Small molecules identified in female mouse trachea by untargeted LC-MS/MS

Tracheas were collected from adult female mice that had received a single intraperitoneal injection of ampicillin, vancomycin or saline one or six days earlier. Tissue homogenates were extracted in methanol and analysed by reversed-phase LC-MS/MS in positive mode, and compounds were named by spectral library matching. Results from all groups are combined.

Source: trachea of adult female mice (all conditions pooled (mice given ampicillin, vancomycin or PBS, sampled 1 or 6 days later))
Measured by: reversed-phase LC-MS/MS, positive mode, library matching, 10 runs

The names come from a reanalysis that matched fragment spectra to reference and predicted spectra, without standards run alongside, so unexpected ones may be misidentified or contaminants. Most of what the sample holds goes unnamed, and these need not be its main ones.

Arginine; identified in 10 of 10 runs
Glycerophosphocholine; identified in 9 of 10 runs
Pantothenic acid; identified in 9 of 10 runs
Adenosine; identified in 8 of 10 runs
Methionine; identified in 8 of 10 runs
Phosphocholine; identified in 8 of 10 runs
N6-Succinyladenosine; identified in 6 of 10 runs
Ergothioneine; identified in 4 of 10 runs
Riboflavin; identified in 4 of 10 runs
Taurine; identified in 3 of 10 runs
CAR 2:0; identified in 2 of 10 runs
S-Adenosylhomocysteine; identified in 2 of 10 runs

Arginine, pantothenic acid and choline metabolites were the most consistently identified compounds, together with adenosine and methionine.